Mus musculus Zbtb18, Zinc finger and BTB domain-containing protein 18 [Q9WUK6]

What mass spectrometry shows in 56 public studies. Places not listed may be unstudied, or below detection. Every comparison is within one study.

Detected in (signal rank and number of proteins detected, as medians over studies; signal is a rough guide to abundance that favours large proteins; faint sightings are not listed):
  embryonic cerebral cortex | rank 1200 of 6200 (2 studies, 1100 to 1300)
  cortical neurons (Mus musculus with West Nile virus) | rank 1300 of 4800 (1 study)
  dentate gyrus granule cell layer | rank 1200 of 3700 (1 study)
  cortical neurons | rank 1500 of 5500 (7 studies, 1300 to 4000)
  hippocampal neurons | rank 2100 of 8000 (1 study)
  neocortex | rank 1900 of 5100 (1 study)
  dentate gyrus | rank 1900 of 4700 (1 study)
  cultured hippocampal neurons | rank 1800 of 4400 (1 study)
  cerebellum | rank 2300 of 6000 (7 studies, 530 to 2900)
  cerebral cortex | rank 2000 of 3600 (3 studies, 1000 to 3800)
  muscle stem cells | rank 2800 of 6900 (1 study)
  MII oocytes | rank 2500 of 5200 (2 studies, 2200 to 2800)
  hippocampus | rank 2900 of 6600 (12 studies, middle half 2600 to 3600)
  kidney | rank 3300 of 8600 (2 studies, 830 to 5800)
  late 1-cell embryo | rank 2600 of 5200 (2 studies, 2300 to 3000)
  hippocampal CA pyramidal cell layer | rank 2200 of 3800 (1 study)
  late 2-cell embryo | rank 2800 of 5200 (2 studies, 2500 to 3200)
  brain | rank 3500 of 7600 (6 studies, 2600 to 6100)
  cortico-hippocampal neurons | rank 2500 of 3800 (1 study)
  primary neurons | rank 4400 of 9200 (1 study)
  retina | rank 4800 of 7500 (2 studies, 4500 to 5100)
  testis | rank 5600 of 8400 (1 study)

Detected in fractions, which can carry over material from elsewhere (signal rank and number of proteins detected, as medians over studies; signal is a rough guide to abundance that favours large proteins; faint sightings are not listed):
  embryonic stem cells, chromatin | rank 660 of 7900 (1 study)
  frontal cortex, synaptosomes | rank 870 of 3100 (1 study)
  hippocampus, cytosol | rank 1900 of 7800 (1 study)

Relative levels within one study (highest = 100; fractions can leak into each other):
  cerebellum 100, hippocampus 62, cerebral cortex 22
  cerebellum 100, hippocampus 68, septum 52, frontal cortex 21

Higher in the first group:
  FACS-sorted blood progenitor cells from mice | GATA-2 -77 enhancer mutant vs wild type | quantified only in -77 mutant (n=3)
  neocortex lysate of CD-1 mice | E15.5 vs E14 | 2.1x (n=3)
  oocytes isolated from mouse ovaries | postnatal day 5 vs day 2 | 4.3x (n=6)

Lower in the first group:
  brain of C57BL/6J mice | 4 weeks vs 1 week of age | 2.9x (n=9)
  sorted male germ cells from mouse testis | round spermatids vs late diplotene spermatocytes | 5.4x (n=3)

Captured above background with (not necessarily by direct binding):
  immunoprecipitates from brain hemispheres of newborn (P0) mice | anti-MYT1L pull-down vs IgG control, in wild-type mice | 3.3x (n=3)
  immunoprecipitates from brain hemispheres of newborn (P0) mice | anti-MYT1L pull-down vs IgG control, in heterozygous Myt1l mutant mice | 4.4x (n=3)
  immunoprecipitates from brain hemispheres of newborn (P0) mice | anti-MYT1L pull-down vs IgG control, in homozygous Myt1l mutant mice | 3.7x (n=3)

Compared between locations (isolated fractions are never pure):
  Mus musculus | cerebellum vs frontal cortex | 4.4x higher (n=8)
  Mus musculus | dentate gyrus granule cells vs CA pyramidal cells | 3.1x higher (n=2)
  mouse neural stem cells | nucleus vs whole cell input | 1.8x higher (n=4)
  mouse neural stem cells | nucleus vs cytosol | 1.7x higher (n=4)

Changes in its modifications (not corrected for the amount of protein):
  S214 phosphorylation (Q9WUK6): cortex of 4-6 week-old mice | TrkC D240A;D242A knock-in vs wild type | 1.4x higher (n=4)
  S333 phosphorylation (Q9WUK6): hippocampus of adult male C57BL/6N mice | pilocarpine-induced status epilepticus vs mock treatment, both 24 h after, diazepam given to both | 1.3x lower (n=4)
  T339 phosphorylation (Q9WUK6): hippocampus of adult male C57BL/6N mice | pilocarpine-induced status epilepticus vs mock treatment, both 24 h after, diazepam given to both | 1.4x lower (n=4)